CLPB Caseinolytic mitochondrial matrix peptidase chaperone subunit B in Sus scrofa [A0A286ZU72]

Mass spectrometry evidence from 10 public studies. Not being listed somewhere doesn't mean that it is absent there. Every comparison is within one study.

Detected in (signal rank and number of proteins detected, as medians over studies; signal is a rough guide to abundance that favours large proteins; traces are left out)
  jejunum | rank 660 of 3500 (1 study)
  ileum | rank 1100 of 3300 (1 study)
  pancreatic ductal organoids | rank 2700 of 8300 (1 study)
  heart left ventricle | rank 1700 of 3500 (1 study)
  pituitary gland | rank 2700 of 6400 (1 study)
  anterior pituitary cells | rank 2700 of 6400 (1 study)
  liver | rank 2500 of 5600 (1 study)
  endometrium | rank 2500 of 5100 (1 study)
  cerebral cortex | rank 2900 of 4600 (1 study)
  caudate nucleus | rank 3200 of 5100 (1 study)
  pancreas | rank 3700 of 6500 (2 studies, 3500 to 3800)